## ERP44 (Endoplasmic reticulum protein 44), Gallus gallus

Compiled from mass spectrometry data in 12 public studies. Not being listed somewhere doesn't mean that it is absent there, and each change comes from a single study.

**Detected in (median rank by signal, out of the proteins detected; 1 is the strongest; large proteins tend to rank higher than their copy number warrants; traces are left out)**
* embryonic fibroblasts: #310 of 2300 (1 study)
* brain: #660 of 6300 (1 study)
* chondrogenic micromass culture: #780 of 5900 (1 study)
* bursa of Fabricius (Gallus gallus with Reticuloendotheliosis virus): #860 of 5600 (1 study)
* DT40 cells: #870 of 5100 (2 studies, 680 to 1000)
* liver: #790 of 3300 (2 studies, 760 to 820)
* midbrain: #1100 of 5800 (1 study)
* blood plasma: #440 of 660 (1 study)
* skeletal muscle: #610 of 1000 (1 study)

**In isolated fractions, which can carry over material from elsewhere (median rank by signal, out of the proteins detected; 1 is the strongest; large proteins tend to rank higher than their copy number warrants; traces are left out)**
* pectoralis major muscle, sarcoplasmic reticulum: #490 of 1700 (1 study)

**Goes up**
* chondrogenic micromass cultures from chicken embryonic limb bud chondroprogenitor cells; day 15 vs day 1 of chondrogenic culture: 2.8-fold (n=3)
* chondrogenic micromass cultures from chicken embryonic limb bud chondroprogenitor cells; day 6 vs day 1 of chondrogenic culture: 2.5-fold (n=3)

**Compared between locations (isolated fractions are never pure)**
* Gallus gallus embryo cells; migrasomes (collagen) vs cell body: 2.9-fold higher (n=3)
* Gallus gallus embryo cells; migrasomes (trypsin) vs cell body: 2.6-fold higher (n=2)